ADPGK, ADP dependent glucokinase in Sus scrofa

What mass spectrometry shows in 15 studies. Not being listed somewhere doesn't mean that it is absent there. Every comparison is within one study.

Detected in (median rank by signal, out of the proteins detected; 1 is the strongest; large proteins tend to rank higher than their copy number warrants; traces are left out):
* oocytes	no. 710 of 1700 (1 study)
* anterior pituitary cells	no. 1900 of 6400 (1 study)
* pituitary gland	no. 2000 of 6400 (1 study)
* pancreas	no. 2000 of 6500 (2 studies, 1700 to 2300)
* pancreatic ductal organoids	no. 2500 of 8300 (1 study)
* liver	no. 2200 of 5600 (1 study)
* lung	no. 2500 of 6100 (1 study)
* kidney	no. 1900 of 3300 (1 study)
* lung	no. 2500 of 4600 (1 study)
* granulosa cells	no. 2300 of 3700 (2 studies, 1600 to 3000)
* longissimus dorsi muscle	no. 2700 of 5100 (1 study)
* endometrium	no. 3100 of 5100 (1 study)
* caudate nucleus	no. 3500 of 5100 (1 study)